Title: Epstein-Barr virus infection for 4 days versus resting primary human B cells (1 to 261 of 4180)

Primary B cells from human blood were infected with the B95-8 strain of Epstein-Barr virus, and CD23+ infected cells were sorted after 4 days. The comparison is with resting CD19+ B cells that were sorted at isolation without culture. Around this time, infected B cells begin the rapid, Burkitt-like proliferation that precedes lymphoblastoid outgrowth.

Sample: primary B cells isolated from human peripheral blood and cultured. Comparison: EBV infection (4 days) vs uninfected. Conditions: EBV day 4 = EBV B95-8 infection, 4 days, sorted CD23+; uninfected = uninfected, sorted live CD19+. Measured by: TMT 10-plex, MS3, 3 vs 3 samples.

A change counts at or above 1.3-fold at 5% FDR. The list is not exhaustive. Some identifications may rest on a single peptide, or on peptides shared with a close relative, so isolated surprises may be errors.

Of 7225 proteins tested, 2105 were higher and 2075 lower in “EBV day 4” than in “uninfected”.

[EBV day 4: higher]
symbol	accession	name	matched_species	fold	consistent_replicates
TK1	P04183	Thymidine kinase, cytosolic	Homo sapiens	41-fold	3/3
AURKB	Q96GD4	Aurora kinase B	Homo sapiens	41-fold	3/3
AURKA	O14965	Aurora kinase A	Homo sapiens	34-fold	3/3
GINS3	Q9BRX5	DNA replication complex GINS protein PSF3	Homo sapiens	33-fold	3/3
OIP5	O43482	Protein Mis18-beta	Homo sapiens	26-fold	3/3
EBNA-LP	Q8AZK7	Epstein-Barr nuclear antigen leader protein	Epstein-Barr virus	24-fold	2/2
SKA1	Q96BD8	SKA complex subunit 1	Homo sapiens	24-fold	3/3
PLK1	P53350	Serine/threonine-protein kinase PLK1	Homo sapiens	23-fold	3/3
CHEK1	O14757	Serine/threonine-protein kinase Chk1	Homo sapiens	23-fold	3/3
PTTG1	O95997	Securin	Homo sapiens	23-fold	3/3
DNA2	P51530	DNA replication ATP-dependent helicase/nuclease DNA2	Homo sapiens	22-fold	2/2
IQGAP3	Q86VI3	Ras GTPase-activating-like protein IQGAP3	Homo sapiens	21-fold	2/2
CCNA2	P20248	Cyclin-A2	Homo sapiens	20-fold	3/3
INCENP	Q9NQS7	Inner centromere protein	Homo sapiens	20-fold	3/3
TYMS	P04818	Thymidylate synthase	Homo sapiens	19-fold	2/2
DHFR	P00374	Dihydrofolate reductase	Homo sapiens	19-fold	3/3
NUF2	Q9BZD4	Kinetochore protein Nuf2	Homo sapiens	18-fold	3/3
SPAG5	Q96R06	Sperm-associated antigen 5	Homo sapiens	18-fold	3/3
SLC29A1	Q99808	Equilibrative nucleoside transporter 1	Homo sapiens	18-fold	3/3
UBE2C	O00762	Ubiquitin-conjugating enzyme E2 C	Homo sapiens	18-fold	3/3
CDCA2	Q69YH5	Cell division cycle-associated protein 2	Homo sapiens	17-fold	3/3
POLE2	P56282	DNA polymerase epsilon subunit 2	Homo sapiens	17-fold	3/3
FIRRM	Q9NSG2	FIGNL1-interacting regulator of recombination and mitosis	Homo sapiens	16-fold	2/2
PCLAF	Q15004	PCNA-associated factor	Homo sapiens	16-fold	3/3
MND1	Q9BWT6	Meiotic nuclear division protein 1 homolog	Homo sapiens	16-fold	3/3
TOP2A	P11388	DNA topoisomerase 2-alpha	Homo sapiens	16-fold	3/3
TRX2	P25214	Triplex capsid protein 2	Epstein-Barr virus	16-fold	2/2
GTSE1	Q9NYZ3	G2 and S phase-expressed protein 1	Homo sapiens	16-fold	3/3
CBS	P35520	Cystathionine beta-synthase	Homo sapiens	15-fold	2/2
KIF23	Q02241	Kinesin-like protein KIF23	Homo sapiens	15-fold	3/3
MKI67	P46013	Proliferation marker protein Ki-67	Homo sapiens	15-fold	3/3
DIAPH3	Q9NSV4	Protein diaphanous homolog 3	Homo sapiens	15-fold	3/3
AS3MT	Q9HBK9	Arsenite methyltransferase	Homo sapiens	15-fold	2/2
UHRF1	Q96T88	E3 ubiquitin-protein ligase UHRF1	Homo sapiens	15-fold	3/3
CDC45	O75419	Cell division control protein 45 homolog	Homo sapiens	15-fold	3/3
EBNA3	P12977	Epstein-Barr nuclear antigen 3	Epstein-Barr virus	15-fold	2/2
SLC38A5	Q8WUX1	Sodium-coupled neutral amino acid transporter 5	Homo sapiens	15-fold	2/2
KIF4A	O95239	Chromosome-associated kinesin KIF4A	Homo sapiens	14-fold	3/3
PHLDA3	Q9Y5J5	Pleckstrin homology-like domain family A member 3	Homo sapiens	14-fold	2/2
TICRR	Q7Z2Z1	Treslin	Homo sapiens	14-fold	2/2
DLGAP5	Q15398	Disks large-associated protein 5	Homo sapiens	14-fold	3/3
EXO1	Q9UQ84	Exonuclease 1	Homo sapiens	14-fold	3/3
BUB1	O43683	Mitotic checkpoint serine/threonine-protein kinase BUB1	Homo sapiens	13-fold	3/3
NCAPH	Q15003	Condensin complex subunit 2	Homo sapiens	13-fold	3/3
PSMC3IP	Q9P2W1	Homologous-pairing protein 2 homolog	Homo sapiens	13-fold	3/3
KIF20A	O95235	Kinesin-like protein KIF20A	Homo sapiens	13-fold	3/3
SPR	P35270	Sepiapterin reductase	Homo sapiens	13-fold	3/3
KIF18A	Q8NI77	Kinesin-like protein KIF18A	Homo sapiens	13-fold	2/2
SKA3	Q8IX90	Spindle and kinetochore-associated protein 3	Homo sapiens	13-fold	3/3
EBNA4	P03203	Epstein-Barr nuclear antigen 4	Epstein-Barr virus	13-fold	3/3
KIF11	P52732	Kinesin-like protein KIF11	Homo sapiens	13-fold	3/3
EBNA2	P12978	Epstein-Barr nuclear antigen 2	Epstein-Barr virus	13-fold	3/3
ARHGAP11A	Q6P4F7	Rho GTPase-activating protein 11A	Homo sapiens	12-fold	3/3
SPC24	Q8NBT2	Kinetochore protein Spc24	Homo sapiens	12-fold	3/3
ORC6	Q9Y5N6	Origin recognition complex subunit 6	Homo sapiens	12-fold	3/3
UBE2S	Q16763	Ubiquitin-conjugating enzyme E2 S	Homo sapiens	12-fold	3/3
FADS2	O95864	Acyl-CoA 6-desaturase	Homo sapiens	12-fold	3/3
CCNB1	P14635	G2/mitotic-specific cyclin-B1	Homo sapiens	12-fold	3/3
PKMYT1	Q99640	Membrane-associated tyrosine- and threonine-specific cdc2-inhibitory kinase	Homo sapiens	12-fold	2/2
NT5DC2	Q9H857	5'-nucleotidase domain-containing protein 2	Homo sapiens	12-fold	3/3
ESCO2	Q56NI9	N-acetyltransferase ESCO2	Homo sapiens	12-fold	3/3
KIF22	Q14807	Kinesin-like protein KIF22	Homo sapiens	12-fold	3/3
NCAPD2	Q15021	Condensin complex subunit 1	Homo sapiens	12-fold	3/3
EBNA1	P03211	Epstein-Barr nuclear antigen 1	Epstein-Barr virus	12-fold	2/2
MYH3	P11055	Myosin-3	Homo sapiens	12-fold	3/3
PBK	Q96KB5	Lymphokine-activated killer T-cell-originated protein kinase	Homo sapiens	12-fold	3/3
RACGAP1	Q9H0H5	Rac GTPase-activating protein 1	Homo sapiens	11-fold	3/3
TPX2	Q9ULW0	Targeting protein for Xklp2	Homo sapiens	11-fold	3/3
GINS1	Q14691	DNA replication complex GINS protein PSF1	Homo sapiens	11-fold	3/3
SHCBP1	Q8NEM2	SHC SH2 domain-binding protein 1	Homo sapiens	11-fold	3/3
CENPQ	Q7L2Z9	Centromere protein Q	Homo sapiens	11-fold	3/3
CKAP2L	Q8IYA6	Cytoskeleton-associated protein 2-like	Homo sapiens	11-fold	3/3
NPM3	O75607	Nucleoplasmin-3	Homo sapiens	11-fold	3/3
MCP	P03226	Major capsid protein	Epstein-Barr virus	11-fold	3/3
CCNB2	O95067	G2/mitotic-specific cyclin-B2	Homo sapiens	11-fold	3/3
SCD	O00767	Stearoyl-CoA desaturase	Homo sapiens	11-fold	3/3
MCRIP2	Q9BUT9	MAPK regulated corepressor interacting protein 2	Homo sapiens	11-fold	3/3
SMTN	P53814	Smoothelin	Homo sapiens	10-fold	3/3
KIFC1	Q9BW19	Kinesin-like protein KIFC1	Homo sapiens	10-fold	3/3
IFI44L	Q53G44	Interferon-induced protein 44-like	Homo sapiens	10-fold	3/3
ERCC6L	Q2NKX8	DNA excision repair protein ERCC-6-like	Homo sapiens	10-fold	3/3
HMMR	O75330	Hyaluronan mediated motility receptor	Homo sapiens	10-fold	3/3
CHAF1B	Q13112	Chromatin assembly factor 1 subunit B	Homo sapiens	10-fold	3/3
GMNN	O75496	Geminin	Homo sapiens	10-fold	2/2
CPM	P14384	Carboxypeptidase M	Homo sapiens	10-fold	3/3
DSCC1	Q9BVC3	Sister chromatid cohesion protein DCC1	Homo sapiens	10-fold	2/2
NDC80	O14777	Kinetochore protein NDC80 homolog	Homo sapiens	9.9-fold	3/3
NCAPG	Q9BPX3	Condensin complex subunit 3	Homo sapiens	9.9-fold	3/3
FBXO5	Q9UKT4	F-box only protein 5	Homo sapiens	9.7-fold	3/3
SLC1A5	Q15758	Neutral amino acid transporter B(0)	Homo sapiens	9.7-fold	3/3
OASL	Q15646	2'-5'-oligoadenylate synthase-like protein	Homo sapiens	9.7-fold	3/3
IFIT3	O14879	Interferon-induced protein with tetratricopeptide repeats 3	Homo sapiens	9.7-fold	3/3
KNSTRN	Q9Y448	Small kinetochore-associated protein	Homo sapiens	9.6-fold	3/3
SLC20A1	Q8WUM9	Sodium-dependent phosphate transporter 1	Homo sapiens	9.6-fold	3/3
RRM2	P31350	Ribonucleoside-diphosphate reductase subunit M2	Homo sapiens	9.6-fold	3/3
KIF15	Q9NS87	Kinesin-like protein KIF15	Homo sapiens	9.5-fold	3/3
MT1X	P80297	Metallothionein-1X	Homo sapiens	9.5-fold	3/3
RECQL4	O94761	ATP-dependent DNA helicase Q4	Homo sapiens	9.4-fold	3/3
CIT	O14578	Citron Rho-interacting kinase	Homo sapiens	9.4-fold	3/3
ANLN	Q9NQW6	Anillin	Homo sapiens	9.4-fold	3/3
KIF2C	Q99661	Kinesin-like protein KIF2C	Homo sapiens	9.3-fold	3/3
TTK	P33981	Dual specificity protein kinase TTK	Homo sapiens	9.3-fold	3/3
RAD51	Q06609	DNA repair protein RAD51 homolog 1	Homo sapiens	9.3-fold	3/3
USP18	Q9UMW8	Ubl carboxyl-terminal hydrolase 18	Homo sapiens	9.3-fold	3/3
ESPL1	Q14674	Separin	Homo sapiens	9.2-fold	2/2
CD28	P10747	T-cell-specific surface glycoprotein CD28	Homo sapiens	9.2-fold	3/3
SLC5A3	P53794	Sodium/myo-inositol cotransporter	Homo sapiens	9.2-fold	2/2
HELLS	Q9NRZ9	Lymphoid-specific helicase	Homo sapiens	9.2-fold	3/3
CDC7	O00311	Cell division cycle 7-related protein kinase	Homo sapiens	9.1-fold	2/2
CKS2	P33552	Cyclin-dependent kinases regulatory subunit 2	Homo sapiens	9.1-fold	3/3
DTL	Q9NZJ0	Denticleless protein homolog	Homo sapiens	9-fold	3/3
ZWILCH	Q9H900	Protein zwilch homolog	Homo sapiens	9-fold	2/2
CDC25C	P30307	M-phase inducer phosphatase 3	Homo sapiens	9-fold	3/3
ATAD5	Q96QE3	ATPase family AAA domain-containing protein 5	Homo sapiens	8.9-fold	3/3
MTHFD2	P13995	Bifunctional methylenetetrahydrofolate dehydrogenase/cyclohydrolase, mitochondrial	Homo sapiens	8.9-fold	3/3
ZWINT	O95229	Outer kinetochore KNL1 complex subunit ZWINT	Homo sapiens	8.8-fold	3/3
WDHD1	O75717	WD repeat and HMG-box DNA-binding protein 1	Homo sapiens	8.8-fold	3/3
BIRC5	O15392	Baculoviral IAP repeat-containing protein 5	Homo sapiens	8.7-fold	2/2
FANCI	Q9NVI1	Fanconi anemia group I protein	Homo sapiens	8.7-fold	3/3
HK2	P52789	Hexokinase-2	Homo sapiens	8.6-fold	3/3
FAH	P16930	Fumarylacetoacetase	Homo sapiens	8.6-fold	3/3
SLC43A3	Q8NBI5	Equilibrative nucleobase transporter 1	Homo sapiens	8.6-fold	2/2
SKA2	Q8WVK7	Spindle and kinetochore-associated protein 2	Homo sapiens	8.6-fold	3/3
KNL1	Q8NG31	Outer kinetochore KNL1 complex subunit KNL1	Homo sapiens	8.5-fold	3/3
CCND2	P30279	G1/S-specific cyclin-D2	Homo sapiens	8.5-fold	3/3
MCM4	P33991	DNA replication licensing factor MCM4	Homo sapiens	8.4-fold	3/3
GINS4	Q9BRT9	DNA replication complex GINS protein SLD5	Homo sapiens	8.4-fold	2/2
LRRC20	Q8TCA0	Leucine-rich repeat-containing protein 20	Homo sapiens	8.4-fold	3/3
MYBL2	P10244	Myb-related protein B	Homo sapiens	8.4-fold	2/2
CDK1	P06493	Cyclin-dependent kinase 1	Homo sapiens	8.4-fold	3/3
RRM1	P23921	Ribonucleoside-diphosphate reductase large subunit	Homo sapiens	8.2-fold	3/3

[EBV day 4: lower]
gene	protein_id	description	fold	consistent_replicates
CBX7	O95931	Chromobox protein homolog 7	15-fold	3/3
CRIP2	P52943	Cysteine-rich protein 2	14-fold	3/3
CDKN1B	P46527	Cyclin-dependent kinase inhibitor 1B	14-fold	3/3
PPP1R14A	Q96A00	Protein phosphatase 1 regulatory subunit 14A	13-fold	3/3
H1-10	Q92522	Histone H1.10	13-fold	3/3
CREBRF	Q8IUR6	CREB3 regulatory factor	12-fold	3/3
COBLL1	Q53SF7	Cordon-bleu protein-like 1	12-fold	3/3
CXCR4	P61073	C-X-C chemokine receptor type 4	12-fold	3/3
H1-4	P10412	Histone H1.4	11-fold	3/3
SESN3	P58005	Sestrin-3	11-fold	3/3
FCRL1	Q96LA6	Fc receptor-like protein 1	9.1-fold	3/3
MECP2	P51608	Methyl-CpG-binding protein 2	9.1-fold	3/3
H3-3A	P84243	Histone H3.3	8.9-fold	3/3
DCLK2	Q8N568	Serine/threonine-protein kinase DCLK2	8.5-fold	2/2
HMGN4	O00479	High mobility group nucleosome-binding domain-containing protein 4	8.4-fold	3/3
BANK1	Q8NDB2	B-cell scaffold protein with ankyrin repeats	7.9-fold	3/3
PHF1	O43189	PHD finger protein 1	7.7-fold	3/3
HLA-DOB	P13765	HLA class II histocompatibility antigen, DO beta chain	7.6-fold	3/3
TMT1A	Q9H8H3	Thiol S-methyltransferase TMT1A	7.6-fold	3/3
LAIR1	Q6GTX8	Leukocyte-associated immunoglobulin-like receptor 1	7.6-fold	3/3
TMLHE	Q9NVH6	Trimethyllysine dioxygenase, mitochondrial	7.4-fold	2/2
H1-2	P16403	Histone H1.2	7.4-fold	3/3
NT5E	P21589	5'-nucleotidase	7.4-fold	3/3
RASGRP2	Q7LDG7	RAS guanyl-releasing protein 2	7-fold	3/3
SNX18	Q96RF0	Sorting nexin-18	6.9-fold	2/2
ITGAX	P20702	Integrin alpha-X	6.8-fold	2/2
ALOX5AP	P20292	Arachidonate 5-lipoxygenase-activating protein	6.7-fold	3/3
PRICKLE1	Q96MT3	Prickle-like protein 1	6.4-fold	3/3
ALOX5	P09917	Polyunsaturated fatty acid 5-lipoxygenase	6.1-fold	3/3
DDAH2	O95865	Putative hydrolase DDAH2	6.1-fold	3/3
HBP1	O60381	HMG box-containing protein 1	6-fold	3/3
AHNAK	Q09666	Neuroblast differentiation-associated protein AHNAK	5.9-fold	3/3
CORO2B	Q9UQ03	Coronin-2B	5.8-fold	3/3
ZNF652	Q9Y2D9	Zinc finger protein 652	5.8-fold	3/3
LHPP	Q9H008	Phospholysine phosphohistidine inorganic pyrophosphate phosphatase	5.7-fold	3/3
VAV3	Q9UKW4	Guanine nucleotide exchange factor VAV3	5.7-fold	3/3
SMC6	Q96SB8	Structural maintenance of chromosomes protein 6	5.6-fold	3/3
H1-0	P07305	Histone H1.0	5.6-fold	3/3
ANKMY2	Q8IV38	Ankyrin repeat and MYND domain-containing protein 2	5.5-fold	3/3
APOD	P05090	Apolipoprotein D	5.5-fold	2/2
ZNF501	Q96CX3	Zinc finger protein 501	5.4-fold	2/2
VWA5A	O00534	von Willebrand factor A domain-containing protein 5A	5.4-fold	2/2
PNPLA7	Q6ZV29	Patatin-like phospholipase domain-containing protein 7	5.4-fold	2/2
H1-3	P16402	Histone H1.3	5.3-fold	3/3
NEIL1	Q96FI4	Endonuclease 8-like 1	5.3-fold	3/3
C16orf86	Q6ZW13	Uncharacterized protein C16orf86	5.3-fold	2/2
TECPR1	Q7Z6L1	Tectonin beta-propeller repeat-containing protein 1	5.3-fold	3/3
TCL1A	P56279	T-cell leukemia/lymphoma protein 1A	5.2-fold	3/3
SP4	Q02446	Transcription factor Sp4	5.1-fold	3/3
ZNF22	P17026	Zinc finger protein 22	5.1-fold	3/3
RGL2	O15211	Ral guanine nucleotide dissociation stimulator-like 2	5-fold	3/3
NSMCE4A	Q9NXX6	Non-structural maintenance of chromosomes element 4 homolog A	4.9-fold	3/3
PSTPIP1	O43586	Proline-serine-threonine phosphatase-interacting protein 1	4.9-fold	3/3
CCSAP	Q6IQ19	Centriole, cilia and spindle-associated protein	4.9-fold	2/2
AKAP7	Q9P0M2	A-kinase anchor protein 7 isoform gamma	4.9-fold	2/2
CD180	Q99467	CD180 antigen	4.9-fold	3/3
PTGS1	P23219	Prostaglandin G/H synthase 1	4.9-fold	3/3
RPS6KA5	O75582	Ribosomal protein S6 kinase alpha-5	4.9-fold	3/3
TAGAP	Q8N103	T-cell activation Rho GTPase-activating protein	4.6-fold	3/3
HP1BP3	Q5SSJ5	Heterochromatin protein 1-binding protein 3	4.6-fold	3/3
MGST3	O14880	Glutathione S-transferase 3, mitochondrial	4.6-fold	2/2
AMPD3	Q01432	AMP deaminase 3	4.6-fold	3/3
IGFBP2	P18065	Insulin-like growth factor-binding protein 2	4.6-fold	2/2
SELENOH	Q8IZQ5	Selenoprotein H	4.6-fold	3/3
BACH2	Q9BYV9	Transcription regulator protein BACH2	4.5-fold	2/2
PGM2L1	Q6PCE3	Glucose 1,6-bisphosphate synthase	4.5-fold	2/2
BCL2L11	O43521	Bcl-2-like protein 11	4.5-fold	3/3
TLNRD1	Q9H1K6	Talin rod domain-containing protein 1	4.5-fold	2/2
CAPG	P40121	Macrophage-capping protein	4.5-fold	3/3
GALM	Q96C23	Galactose mutarotase	4.4-fold	3/3
SAP30L	Q9HAJ7	Histone deacetylase complex subunit SAP30L	4.4-fold	3/3
TNFRSF13C	Q96RJ3	Tumor necrosis factor receptor superfamily member 13C	4.4-fold	3/3
ADARB1	P78563	Double-stranded RNA-specific editase 1	4.4-fold	3/3
PECR	Q9BY49	Peroxisomal trans-2-enoyl-CoA reductase	4.4-fold	3/3
ANTXR2	P58335	Anthrax toxin receptor 2	4.4-fold	3/3
CRYL1	Q9Y2S2	Lambda-crystallin homolog	4.4-fold	3/3
DCK	P27707	Deoxycytidine kinase	4.3-fold	3/3
HMGN3	Q15651	High mobility group nucleosome-binding domain-containing protein 3	4.3-fold	3/3
PTPRCAP	Q14761	Protein tyrosine phosphatase receptor type C-associated protein	4.3-fold	2/2
CLEC3B	P05452	Tetranectin	4.3-fold	2/2
NAAA	Q02083	N-acylethanolamine-hydrolyzing acid amidase	4.3-fold	2/2
RALGPS2	Q86X27	Ras-specific guanine nucleotide-releasing factor RalGPS2	4.2-fold	3/3
RRAGC	Q9HB90	Ras-related GTP-binding protein C	4.2-fold	3/3
ECI1	P42126	Enoyl-CoA delta isomerase 1, mitochondrial	4.2-fold	3/3
ZNF512	Q96ME7	Zinc finger protein 512	4.2-fold	3/3
ARHGAP25	P42331	Rho GTPase-activating protein 25	4.2-fold	3/3
TSPAN33	Q86UF1	Tetraspanin-33	4.2-fold	2/2
CA5B	Q9Y2D0	Carbonic anhydrase 5B, mitochondrial	4.1-fold	2/2
TSTD1	Q8NFU3	Thiosulfate:glutathione sulfurtransferase	4.1-fold	3/3
BTD	P43251	Biotinidase	4.1-fold	3/3
HDHD2	Q9H0R4	Haloacid dehalogenase-like hydrolase domain-containing protein 2	4.1-fold	3/3
ZMYND11	Q15326	Zinc finger MYND domain-containing protein 11	4.1-fold	2/2
STARD10	Q9Y365	START domain-containing protein 10	4.1-fold	3/3
TTC9	Q92623	Tetratricopeptide repeat protein 9A	4-fold	3/3
HMGN1	P05114	Non-histone chromosomal protein HMG-14	4-fold	3/3
HCK	P08631	Tyrosine-protein kinase HCK	4-fold	2/2
PTDSS1	P48651	Phosphatidylserine synthase 1	4-fold	3/3
SMUG1	Q53HV7	Single-strand selective monofunctional uracil DNA glycosylase	4-fold	2/2
SMC5	Q8IY18	Structural maintenance of chromosomes protein 5	4-fold	3/3
H1-5	P16401	Histone H1.5	4-fold	3/3
SLC25A24	Q6NUK1	Mitochondrial adenyl nucleotide antiporter SLC25A24	3.9-fold	3/3
PGM2	Q96G03	Phosphopentomutase	3.9-fold	3/3
SDR39U1	Q9NRG7	Epimerase family protein SDR39U1	3.9-fold	3/3
FBP1	P09467	Fructose-1,6-bisphosphatase 1	3.9-fold	3/3
SFXN3	Q9BWM7	Sideroflexin-3	3.9-fold	3/3
TPP1	O14773	Tripeptidyl-peptidase 1	3.9-fold	3/3
ST14	Q9Y5Y6	Suppressor of tumorigenicity 14 protein	3.9-fold	3/3
MDM1	Q8TC05	Nuclear protein MDM1	3.9-fold	3/3
OSBPL10	Q9BXB5	Oxysterol-binding protein-related protein 10	3.9-fold	3/3
NDRG1	Q92597	Protein NDRG1	3.9-fold	3/3
SPOCK2	Q92563	Testican-2	3.9-fold	2/2
PECAM1	P16284	Platelet endothelial cell adhesion molecule	3.9-fold	3/3
MAZ	P56270	Myc-associated zinc finger protein	3.9-fold	3/3
PTPRJ	Q12913	Receptor-type tyrosine-protein phosphatase eta	3.8-fold	3/3
CAPN2	P17655	Calpain-2 catalytic subunit	3.8-fold	3/3
ITGAM	P11215	Integrin alpha-M	3.8-fold	3/3
BTN3A3	O00478	Butyrophilin subfamily 3 member A3	3.8-fold	3/3
SIGLEC5	O15389	Sialic acid-binding Ig-like lectin 5	3.8-fold	3/3
PHYKPL	Q8IUZ5	5-phosphohydroxy-L-lysine phospho-lyase	3.8-fold	3/3
ALDH5A1	P51649	Succinate-semialdehyde dehydrogenase, mitochondrial	3.8-fold	3/3
SLC9A9	Q8IVB4	Sodium/hydrogen exchanger 9	3.8-fold	2/2
GNA13	Q14344	Guanine nucleotide-binding protein subunit alpha-13	3.8-fold	3/3
FOXO1	Q12778	Forkhead box protein O1	3.8-fold	3/3
VAMP2	P63027	Vesicle-associated membrane protein 2	3.7-fold	3/3
BTN3A2	P78410	Butyrophilin subfamily 3 member A2	3.7-fold	2/2
TSPAN13	O95857	Tetraspanin-13	3.7-fold	3/3
DAGLB	Q8NCG7	Diacylglycerol lipase-beta	3.7-fold	2/2
CEP120	Q8N960	Centrosomal protein of 120 kDa	3.7-fold	3/3
IKBKE	Q14164	Inhibitor of nuclear factor kappa-B kinase subunit epsilon	3.7-fold	2/2
CD72	P21854	B-cell differentiation antigen CD72	3.7-fold	3/3

Increases are dominated by DNA replication and mitosis proteins (TK1, GINS3, aurora kinases, PLK1, CCNA2, TOP2A). Thymidylate synthase and dihydrofolate reductase are also among them, linking folate metabolism to nucleotide synthesis. The CDK inhibitor p27 (CDKN1B), the chemokine receptor CXCR4 and several linker histones decrease as resting B cells become blasts.